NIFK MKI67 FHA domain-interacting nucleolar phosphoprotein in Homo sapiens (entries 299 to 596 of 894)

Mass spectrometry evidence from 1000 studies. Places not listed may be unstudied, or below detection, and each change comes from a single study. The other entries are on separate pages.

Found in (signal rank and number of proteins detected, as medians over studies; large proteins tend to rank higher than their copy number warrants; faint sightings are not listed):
  SK-MEL-2 cells	no. 2100 of 6600 (1 study)
  143B cells	no. 1800 of 4500 (1 study)
  SiHa cells (Homo sapiens with Human papillomavirus type 16)	no. 1600 of 3900 (1 study)
  breast	no. 2000 of 5900 (1 study)
  bone marrow mesenchymal stem cells	no. 1900 of 5500 (2 studies, 1400 to 2500)
  ME-1 cells	no. 2000 of 5800 (1 study)
  stem cell-derived cerebral organoids	no. 2000 of 5600 (1 study)
  SCC-25 cells	no. 1500 of 3300 (1 study)
  OCI-Ly1 cells	no. 2300 of 7900 (1 study)
  HPAF-II cells	no. 1800 of 4900 (1 study)
  colorectal cancer organoids	no. 2100 of 6200 (3 studies, 1400 to 3100)
  glioblastoma primary cells	no. 1500 of 3200 (1 study)
  MV4-11 cells	no. 2100 of 6300 (6 studies, 550 to 3100)
  naive T cells	no. 1900 of 5400 (1 study)
  urothelial cells (Homo sapiens with BK polyomavirus)	no. 2300 of 7500 (1 study)
  MM.1S cells	no. 2000 of 5600 (8 studies, middle half 1400 to 2200)
  H1299 cells	no. 2000 of 5900 (2 studies, 1900 to 2200)
  aortic smooth muscle cells	no. 1900 of 5300 (1 study)
  BT-474 cells	no. 2000 of 5600 (3 studies, 1500 to 2000)
  MCF7 and T47D cells	no. 2300 of 7400 (1 study)
  RMG-1 cells	no. 1300 of 2500 (1 study)
  hematopoietic stem cells	no. 1600 of 3500 (1 study)
  HFE cells	no. 1100 of 1700 (1 study)
  MOLT-16 cells	no. 1500 of 3400 (1 study)
  HGEK-16 gingival keratinocytes (Homo sapiens with Aggregatibacter aphrophilus with Aggregatibacter actinomycetemcomitans)	no. 1500 of 3300 (1 study)
  urothelial cells	no. 2300 of 7500 (1 study)
  soleus muscle	no. 2000 of 5800 (1 study)
  BeWo b30 cells	no. 1700 of 4000 (1 study)
  NCI-H660 cells	no. 2600 of 9500 (1 study)
  peripheral blood leukemia cells	no. 2000 of 5600 (3 studies, 1800 to 2100)
  A549 cells (Homo sapiens with Influenza B virus)	no. 2000 of 5300 (1 study)
  HepAD38 cells	no. 1800 of 4400 (1 study)
  osteoblasts	no. 2300 of 7100 (1 study)
  meibomian gland carcinoma cells	no. 1700 of 3800 (1 study)
  NCI-H1975 cells	no. 2000 of 5500 (2 studies, 1900 to 2100)
  LNCaP AI cells	no. 2200 of 6700 (1 study)
  umbilical vein endothelial cells	no. 2000 of 5600 (4 studies, 1300 to 2900)
  peripheral blood AML blasts	no. 2000 of 5500 (1 study)
  MOLM-13 cells	no. 2100 of 5800 (3 studies, 790 to 2200)
  NB1 cells	no. 2500 of 8300 (2 studies)
  PNT1A cells	no. 2000 of 5300 (1 study)
  A2780 cells	no. 2400 of 7300 (3 studies, 2000 to 2500)
  SK-N-BE(2) cells	no. 2300 of 6600 (2 studies, 950 to 3600)
  Ishikawa cells	no. 2300 of 6800 (1 study)
  RPE1 cells	no. 1700 of 3800 (4 studies, 890 to 2100)
  microglia	no. 2400 of 7200 (1 study)
  HPAC cells	no. 2200 of 6100 (1 study)
  myotubes	no. 1400 of 2500 (1 study)
  CD34+ bone marrow cells	no. 1800 of 4100 (1 study)
  THP-1 macrophages	no. 2100 of 5500 (5 studies, 1200 to 3100)
  BJ-5ta cells	no. 2300 of 6400 (1 study)
  lung	no. 2600 of 8800 (3 studies, 2600 to 5200)
  OKF6/TERT1 cells	no. 1800 of 4100 (1 study)
  SET-2 cells	no. 2200 of 5900 (1 study)
  NLF cells	no. 1700 of 3600 (1 study)
  BEAS-2B cells	no. 2000 of 5100 (2 studies, 1400 to 2700)
  QBI-293 cells	no. 2400 of 7000 (1 study)
  glioblastoma stem cells	no. 1400 of 2500 (1 study)
  Caki-1 cells	no. 1700 of 3400 (1 study)
  Caki-2 cells	no. 1600 of 3300 (1 study)
  HGEK-16 gingival keratinocytes (Homo sapiens with Aggregatibacter aphrophilus)	no. 1700 of 3300 (1 study)
  activated CD4+ T cells	no. 1700 of 3400 (1 study)
  Hep3B2.1-7 cells	no. 2400 of 6600 (1 study)
  P12-ICHIKAWA cells	no. 1700 of 3300 (1 study)
  ECRF24 cells	no. 1700 of 3300 (1 study)
  ACHN cells	no. 1700 of 3400 (1 study)
  ovarian tumor	no. 2500 of 7300 (3 studies, 1500 to 2900)
  SW48 cells	no. 1700 of 3400 (1 study)
  MFM223 and MDA-MB-231 cells	no. 2500 of 6900 (1 study)
  brain microvascular endothelial cells	no. 2100 of 5100 (4 studies, 1700 to 2900)
  valve interstitial cells	no. 2600 of 7600 (1 study)
  iPSC-derived myoblasts	no. 2300 of 5700 (1 study)
  kidney organoids	no. 1900 of 4200 (1 study)
  HSMM-C3 cells	no. 1900 of 4100 (1 study)
  intrahepatic cholangiocarcinoma cell lines	no. 1500 of 2700 (1 study)
  renal proximal tubular epithelial cells (Homo sapiens with BK polyomavirus)	no. 2600 of 7500 (1 study)
  iPSC-derived cardiomyocytes	no. 2400 of 6200 (5 studies, 1200 to 3100)
  EA.hy926 cells	no. 2700 of 7900 (2 studies, 2000 to 3400)
  pancreatic cancer cell lines	no. 1800 of 3500 (1 study)
  lentoid bodies	no. 2800 of 8700 (1 study)
  EGI-1 cells	no. 2300 of 5800 (1 study)
  mesangial cells	no. 2500 of 6800 (1 study)
  BT-549 cells	no. 2300 of 5900 (4 studies, 1800 to 3100)
  metastatic pancreatic ductal adenocarcinoma tumor	no. 2500 of 7000 (1 study)
  H9 embryonic stem cells	no. 2100 of 4600 (1 study)
  AC16 cells	no. 2500 of 6500 (2 studies, 1600 to 3300)
  ES-2 cells	no. 2100 of 4800 (1 study)
  renal proximal tubular epithelial cells	no. 2700 of 7500 (1 study)
  synovial fibroblasts	no. 2000 of 4100 (2 studies, 210 to 3700)
  induced regulatory T cells	no. 1800 of 3500 (1 study)
  MKL-1 cells (Homo sapiens with Merkel cell polyomavirus)	no. 2000 of 3900 (1 study)
  pancreatic stellate cells	no. 2000 of 4200 (1 study)
  PEER cells	no. 1800 of 3400 (1 study)
  enteroids	no. 2500 of 6300 (1 study)
  LP-1 cells	no. 2800 of 8100 (1 study)
  NCI-H2030 cells	no. 2300 of 5600 (2 studies, 1700 to 3000)
  brainstem organoids	no. 1700 of 3000 (1 study)
  22Rv1 cells	no. 2300 of 5100 (6 studies, 770 to 3200)
  adipose-derived stem cells	no. 1800 of 3100 (1 study)
  H4 cells	no. 2300 of 5100 (1 study)
  memory T cells	no. 2300 of 5500 (1 study)
  BT-20 cells	no. 2500 of 6000 (2 studies, 2200 to 2700)
  H1975 cells	no. 1700 of 3000 (1 study)
  cervical squamous cell carcinoma cells	no. 2500 of 6300 (1 study)
  HFFF-TERT fibroblasts (Homo sapiens with human cytomegalovirus)	no. 2400 of 5800 (1 study)
  bladder cancer cell lines	no. 2200 of 4900 (1 study)
  Panc 10.05 cells	no. 2400 of 5500 (1 study)
  podocytes	no. 1700 of 2900 (1 study)
  A-498 cells	no. 2300 of 5300 (2 studies, 1700 to 3000)
  telencephalic organoids	no. 2500 of 5900 (1 study)
  skin fibroblasts	no. 2100 of 4500 (6 studies, 1400 to 4400)
  peripheral blood mononuclear cells	no. 2500 of 6300 (3 studies, 2400 to 2600)
  breast tumor	no. 2200 of 4600 (3 studies, 2200 to 4100)
  iPSC-derived astrocytes (Homo sapiens with JC polyomavirus)	no. 2800 of 7600 (1 study)
  U1 cells (Homo sapiens with Human immunodeficiency virus 1)	no. 2600 of 6400 (1 study)
  2102Ep cells	no. 1800 of 3200 (1 study)
  AGS cells	no. 2300 of 5300 (3 studies, 2000 to 2500)
  IGROV1 cells	no. 2300 of 5200 (1 study)
  olfactory neuroepithelial cells	no. 1700 of 2900 (1 study)
  skeletal muscle myotubes	no. 1900 of 3400 (2 studies)
  Caco-2 cells	no. 2300 of 5200 (5 studies, 760 to 3300)
  C3A cells	no. 1900 of 3400 (1 study)
  cerebral organoids	no. 2600 of 6100 (6 studies, 1700 to 3600)
  SCC61 cells	no. 1900 of 3300 (1 study)
  thymus	no. 1800 of 3100 (1 study)
  T47D cells	no. 2500 of 5700 (4 studies, 1500 to 2700)
  SW1463 cells	no. 3100 of 8600 (1 study)
  patient-derived glioblastoma cells	no. 2100 of 4100 (1 study)
  PL-21 cells	no. 2500 of 5700 (1 study)
  RERF-LC-KJ cells	no. 1900 of 3300 (1 study)
  CD4+ CAR-T cells	no. 2400 of 5100 (1 study)
  neural stem cells	no. 3100 of 8400 (2 studies, 1600 to 4500)
  iPSC-derived neurons	no. 2700 of 6800 (6 studies, 750 to 4600)
  colon organoids	no. 2900 of 7500 (1 study)
  DKFZ-BT40 cells	no. 2500 of 5600 (1 study)
  trophectoderm stem cells	no. 1800 of 3000 (1 study)
  ARPE-19 cells	no. 2700 of 6600 (2 studies, 2300 to 3200)
  cancer-associated fibroblasts	no. 2800 of 6700 (2 studies, 2300 to 3200)
  skin organoid epidermis	no. 2800 of 7100 (1 study)
  SK-N-SH cells	no. 1900 of 3300 (1 study)
  hepatic stellate cells	no. 2700 of 6400 (1 study)
  mammary xenograft tumor (Homo sapiens with Mus musculus)	no. 3000 of 8100 (1 study)
  CD3+ T cells	no. 1900 of 3100 (1 study)
  U251 cells	no. 2800 of 6600 (2 studies, 2100 to 3400)
  HFF-1 cells (Homo sapiens with Human betaherpesvirus 5)	no. 2400 of 5100 (1 study)
  regulatory T cells	no. 1900 of 3100 (1 study)
  glioblastoma cells	no. 2900 of 7200 (3 studies, 1200 to 5100)
  conventional CD4+ T cells	no. 1900 of 3000 (1 study)
  NCI-H1650 cells	no. 2000 of 3300 (1 study)
  HPB-ALL cells	no. 1900 of 3200 (1 study)
  foreskin fibroblasts	no. 2900 of 7200 (1 study)
  brain endothelial cells	no. 3200 of 8500 (1 study)
  SK-N-SH cells (Homo sapiens with Japanese encephalitis virus)	no. 1900 of 3200 (1 study)
  WaGa cells (Homo sapiens with Merkel cell polyomavirus)	no. 2200 of 4000 (1 study)
  SeAx cells	no. 2000 of 3500 (1 study)
  myospheres	no. 1700 of 2500 (1 study)
  DAOY cells	no. 2700 of 5900 (2 studies, 2500 to 2800)
  DU145 cells	no. 2700 of 6200 (2 studies, 2100 to 3400)
  SK-N-SH cells (Homo sapiens with West Nile virus)	no. 2000 of 3200 (1 study)
  HGEK-16 gingival keratinocytes (Homo sapiens with Aggregatibacter actinomycetemcomitans)	no. 2000 of 3300 (1 study)
  hepatocytes	no. 2500 of 5200 (1 study)
  choroid plexus organoids	no. 2800 of 6300 (1 study)
  Capan-2 cells	no. 2500 of 4900 (1 study)
  patient-derived tumoroids	no. 2900 of 6600 (1 study)
  iPSC-derived macrophages	no. 3000 of 7200 (2 studies, 2900 to 3100)
  iPSC-derived cardioids	no. 2400 of 4600 (1 study)
  bronchial epithelial cells	no. 2400 of 4600 (2 studies, 1900 to 2900)
  coronary artery smooth muscle cells	no. 2300 of 4000 (1 study)
  epithelial cells	no. 1900 of 2900 (1 study)
  organotypic epidermis	no. 2900 of 6700 (1 study)
  embryoid bodies	no. 3000 of 7200 (1 study)
  SNU-387 cells	no. 2800 of 6300 (2 studies, 2500 to 3200)
  prostate cancer organoids	no. 3000 of 7100 (1 study)
  OPM-2 cells	no. 3300 of 8100 (1 study)
  liver metastasis	no. 3000 of 7000 (1 study)
  ABC-1 cells	no. 2100 of 3300 (1 study)
  lung tumor	no. 3000 of 6600 (3 studies, 2400 to 3000)
  KGN cells	no. 2400 of 4200 (2 studies, 1800 to 2900)
  DKFZ-BT66 cells	no. 2800 of 5700 (1 study)
  monocytes	no. 2300 of 3900 (1 study)
  OVSAHO cells	no. 2600 of 5000 (1 study)
  LPS141 cells	no. 3000 of 6600 (1 study)
  QH cells	no. 2200 of 3500 (1 study)
  dermal fibroblasts	no. 2800 of 5900 (5 studies, 2100 to 4800)
  coronary artery endothelial cells	no. 2600 of 4800 (2 studies, 2100 to 3000)
  colorectal tumor	no. 2900 of 6100 (3 studies, 2700 to 5100)
  Ewing sarcoma cells	no. 3200 of 7300 (1 study)
  jejunal enteroids	no. 3100 of 6700 (1 study)
  aortic endothelial cells	no. 3500 of 8600 (1 study)
  HSB-2 cells	no. 2200 of 3300 (1 study)
  kidney endothelial cells	no. 3500 of 8500 (1 study)
  HFF-1 cells	no. 2800 of 5400 (3 studies, 2200 to 3700)
  lung adenocarcinoma cells	no. 3200 of 7100 (2 studies, 950 to 5500)
  retinal pigment epithelium	no. 3200 of 7100 (1 study)
  SK-OV-3 cells	no. 2500 of 4400 (4 studies, 1900 to 3200)
  bone marrow plasma cells	no. 2700 of 4900 (2 studies, 2000 to 3400)
  H4 neuroglioma cells	no. 2300 of 3500 (1 study)
  pleura	no. 2900 of 5500 (1 study)
  NCI-H838 cells	no. 2200 of 3100 (1 study)
  intermediate monocytes	no. 2500 of 4100 (1 study)
  NIH:OVCAR-3 cells	no. 2700 of 4900 (1 study)
  dermal lymphatic endothelial cells	no. 2700 of 4600 (1 study)
  iPSC-derived astrocytes	no. 3200 of 6800 (4 studies, 1800 to 4500)
  pericytes	no. 3200 of 6500 (1 study)
  lung endothelial cells	no. 3700 of 8500 (1 study)
  pericytes (Homo sapiens with Human immunodeficiency virus 1 with Severe acute respiratory syndrome coronavirus 2)	no. 3300 of 6500 (1 study)
  liver sinusoidal endothelial cells	no. 3400 of 6800 (1 study)
  iPSC-derived microglia	no. 3300 of 6700 (2 studies, 2800 to 3900)
  HLE-B3 cells	no. 2800 of 4600 (1 study)
  cardiac endothelial cells	no. 3800 of 8400 (1 study)
  liver endothelial cells	no. 3800 of 8400 (1 study)
  head and neck squamous cell carcinoma tumor	no. 4000 of 9200 (1 study)
  bronchial epithelial cells (Homo sapiens with Severe acute respiratory syndrome-related coronavirus)	no. 3100 of 5400 (1 study)
  blood outgrowth endothelial cells	no. 3800 of 8300 (1 study)
  placenta barrier model	no. 3500 of 7000 (1 study)
  LOUCY cells	no. 2500 of 3600 (1 study)
  SCaBER cells	no. 3100 of 5400 (1 study)
  NCI-H292 cells	no. 3300 of 6000 (1 study)
  ovarian carcinoma	no. 2800 of 4400 (1 study)
  induced neurons	no. 3500 of 6700 (4 studies, 2200 to 4300)
  CaOV3 cells	no. 3100 of 5000 (1 study)
  endothelial cells	no. 2800 of 4300 (1 study)
  pancreatic neuroendocrine neoplasm	no. 3600 of 7000 (1 study)
  liver	no. 3400 of 6100 (3 studies, 3400 to 4000)
  pericytes (Homo sapiens with Severe acute respiratory syndrome coronavirus 2)	no. 3500 of 6500 (1 study)
  bone marrow mesenchymal stromal cells	no. 3300 of 5800 (1 study)
  cardiac fibroblasts	no. 2800 of 3900 (1 study)
  endothelial colony forming cells	no. 4000 of 8300 (1 study)
  dental pulp stem cells	no. 2900 of 4400 (1 study)
  trophoblast stem cells	no. 3200 of 5200 (2 studies, 2300 to 4100)
  IMR-90 cells	no. 3900 of 7500 (1 study)
  granulosa cells	no. 3000 of 4600 (1 study)
  cortical organoids	no. 3100 of 4700 (2 studies, 2100 to 4100)
  colon	no. 3400 of 5600 (2 studies, 3000 to 3800)
  brain organoids (Homo sapiens with Oropouche virus)	no. 3300 of 5200 (1 study)
  bronchial epithelial cells (Homo sapiens with Severe acute respiratory syndrome coronavirus 2)	no. 3300 of 5400 (1 study)
  tonsil	no. 3200 of 5000 (1 study)
  oral squamous cell carcinoma	no. 3100 of 4600 (1 study)
  articular chondrocytes	no. 4000 of 7200 (1 study)
  iPSC-derived dopaminergic neurons	no. 4400 of 8800 (1 study)
  exocrine pancreas	no. 3600 of 5800 (2 studies, 3200 to 4100)
  LGG275 astrocytoma cells	no. 3500 of 5300 (1 study)
  melanoma	no. 4200 of 7300 (1 study)
  iPSC-derived retinal pigment epithelium	no. 4300 of 7600 (1 study)
  gingival fibroblasts (Homo sapiens with Human alphaherpesvirus 1)	no. 3600 of 5200 (1 study)
  skin	no. 3600 of 5200 (1 study)
  pancreas	no. 4000 of 6300 (2 studies, 3700 to 4200)
  testis	no. 3800 of 5700 (1 study)
  medulloblastoma	no. 4400 of 7700 (2 studies, 4100 to 4600)
  midbrain organoids	no. 4000 of 6300 (1 study)
  colorectal adenoma	no. 4000 of 6300 (2 studies, 3300 to 4800)
  medulloblastoma tumor	no. 4700 of 8300 (1 study)
  intestinal epithelial cell monolayers	no. 3800 of 5500 (1 study)
  tumor	no. 4100 of 6200 (1 study)
  astrocytes (Homo sapiens with Human immunodeficiency virus 1 with Severe acute respiratory syndrome coronavirus 2)	no. 3900 of 5600 (1 study)
  skin tumor	no. 4300 of 6500 (1 study)
  exocrine pancreas parenchyma	no. 4100 of 5900 (1 study)
  pancreatic tumor	no. 4900 of 8200 (2 studies, 4800 to 5000)
  synovial membrane	no. 4500 of 7000 (1 study)
  kidney	no. 4400 of 6400 (1 study)

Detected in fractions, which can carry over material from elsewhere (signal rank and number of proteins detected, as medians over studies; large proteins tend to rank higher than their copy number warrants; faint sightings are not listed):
  HCT116 cells, nucleoli	no. 100 of 970 (1 study)
  K562 cells, lysosomes	no. 230 of 3700 (1 study)
  HEK293 cells, Sarkosyl-soluble fraction	no. 270 of 3300 (1 study)
  KBM-7 cells, chromatin	no. 320 of 3200 (1 study)
  H1299 cells, nuclear inclusions	no. 330 of 3300 (1 study)
  naive pluripotent stem cells, chromatin	no. 430 of 5600 (1 study)
  NCI-H358 tumoroids, extracellular matrix extract	no. 310 of 2500 (1 study)
  RPE1 cells, chromatin	no. 460 of 4600 (1 study)
  U2OS cells, microtubule-enriched residue	no. 390 of 2800 (1 study)
  foreskin fibroblasts, nucleus	no. 530 of 4500 (1 study)
  fibroblasts, nucleus	no. 650 of 6600 (1 study)
  fibroblasts, nucleus (Homo sapiens with Murine respirovirus)	no. 680 of 6600 (1 study)
  HEK293 cells, chromatin	no. 560 of 4500 (1 study)
  iPSC-derived cardiac fibroblast matrix, decellularized extracellular matrix	no. 650 of 5700 (1 study)
  K562 cells, lysosomal insoluble fraction	no. 530 of 3600 (1 study)
  HEK293F cells, sucrose cushion pellet	no. 400 of 2000 (1 study)
  SU-DHL-5 cells, chromatin	no. 560 of 3400 (1 study)
  MDA-MB-231 cells, nucleus	no. 720 of 4600 (1 study)
  engineered vascular tissue, ECM-enriched extract (guanidine)	no. 980 of 7800 (1 study)
  U2OS cells, chromatin	no. 750 of 4400 (2 studies, 340 to 1200)
  Huh7 cells, nucleus	no. 750 of 4200 (1 study)
  HEK293F cells, nucleus	no. 840 of 5100 (1 study)
  HCT116 cells, nucleus	no. 670 of 3100 (4 studies, 220 to 720)
  HEK293T cells, microsomes	no. 980 of 6400 (1 study)
  MIA PaCa-2 cells, membranes	no. 590 of 2300 (1 study)
  HAP1 cells, nucleus	no. 690 of 2400 (1 study)
  pancreatic cancer cell lines, nucleus	no. 790 of 2800 (1 study)
  U2OS cells, nucleus	no. 830 of 3100 (1 study)
  BEAS-2B cells, nucleus	no. 950 of 3600 (1 study)
  rhabdomyosarcoma cells, membranes	no. 1100 of 4500 (1 study)
  NGP cells, plasma membrane	no. 1300 of 5500 (1 study)
  metastatic melanoma tissue, extracellular vesicles	no. 1400 of 6000 (1 study)
  SW480 cells, culture medium	no. 1300 of 5100 (1 study)

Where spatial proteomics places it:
  nucleus	U2OS cells, NCI-H1568 cells, NCI-H1975 cells, NCI-H2009 cells, NCI-H727 cells, Flp-In 293 cells, SGBS adipocytes, SGBS preadipocytes, iNeurons, CFBE41o- cells
  nucleolus	HEK293 cells, THP-1 cells, HCT116 cells

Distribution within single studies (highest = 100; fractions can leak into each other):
  RKO cells 100, HT-29 cells 70, induced pluripotent stem cells 54
  Kasumi-1 cells 100, PLB-985 cells 91, SIG-M5 cells 82, U-937 cells 82, down to PL-21 cells 29
  G-361 cells 100, A375 cells 70, RPMI-7951 cells 59, SK-MEL-3 cells 58, down to SK-MEL-1 cells 49